Drosophila melanogaster Dis3 (Dis3, isoform A)

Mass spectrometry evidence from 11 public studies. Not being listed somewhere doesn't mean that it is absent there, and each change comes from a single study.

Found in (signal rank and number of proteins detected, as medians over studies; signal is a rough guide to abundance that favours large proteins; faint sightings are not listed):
• S2R+ cells: rank 530 of 4200 (1 study)
• prepupa: rank 1500 of 6900 (1 study)
• embryo: rank 880 of 1600 (1 study)
• larva: rank 2100 of 5100 (2 studies, 1600 to 2600)
• midgut: rank 1600 of 2400 (1 study)
• whole body: rank 2900 of 4900 (2 studies, 2200 to 3700)
• head: rank 3500 of 5800 (2 studies, 3200 to 3800)
• testis: rank 3900 of 5700 (1 study)

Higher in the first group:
• P. entomophila infection (16 h) vs uninfected — dissected guts of adult female Drosophila melanogaster — 1.6-fold (n=5)

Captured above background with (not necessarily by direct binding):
• formaldehyde crosslinked vs non-crosslinked — oligo-dT polyA+ RNA pull-downs from Drosophila S2 cells — quantified only in FA (n=3)